# Caenorhabditis elegans CELE_F46H5.7 (AMPK1_CBM domain-containing protein)

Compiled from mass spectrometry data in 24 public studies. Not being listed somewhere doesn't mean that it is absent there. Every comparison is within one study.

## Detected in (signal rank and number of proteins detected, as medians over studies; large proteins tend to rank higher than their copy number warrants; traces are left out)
  young adult	rank 450 of 4900 (3 studies, 320 to 750)
  whole organism	rank 540 of 3800 (7 studies, 360 to 870)
  whole animal	rank 700 of 4700 (4 studies, 580 to 1200)
  whole body	rank 750 of 5100 (4 studies, 600 to 1000)
  intestine	rank 730 of 2100 (1 study)
  whole worm	rank 720 of 1400 (1 study)
  adult worm	rank 940 of 2100 (1 study)
  gonad	rank 1100 of 2500 (1 study)
  L4 larva	rank 1000 of 1700 (1 study)
  larva	rank 1700 of 3300 (1 study)

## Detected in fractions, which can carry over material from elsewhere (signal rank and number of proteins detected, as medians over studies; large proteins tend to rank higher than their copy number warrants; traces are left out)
  whole-animal lysate, soluble fraction	rank 460 of 4000 (1 study)
  whole animal, insoluble fraction	rank 580 of 3900 (1 study)
  whole animal, polysomes	rank 660 of 2900 (1 study)
  whole-animal lysate, insoluble fraction	rank 700 of 2700 (1 study)

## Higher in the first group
  daf-2(e1370) vs wild type, both at day 15 of adulthood — whole adult C. elegans worms — 1.6× (n=4)

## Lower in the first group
  day 6 vs day 0, wild type — insoluble protein aggregates from Caenorhabditis elegans — 1.6× (n=3)
  added Hsp16.2 vs no added chaperone — insoluble fraction of lysate from non-synchronized hsp-17 deletion Caenorhabditis elegans heated at 37 °C — 1.8× (n=4)
  200 µg/mL silica nanoparticles vs water mock control — whole 4-day-old adult Caenorhabditis elegans EG1285 unc-47p::GFP GABAergic reporter worms — 1.6× (n=6)

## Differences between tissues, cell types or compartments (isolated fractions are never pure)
  gonad vs intestine, tissue pooled from five worms — Caenorhabditis elegans — 4.7× lower (n=4)
  gonad vs intestine — Caenorhabditis elegans — 4.9× lower (n=3)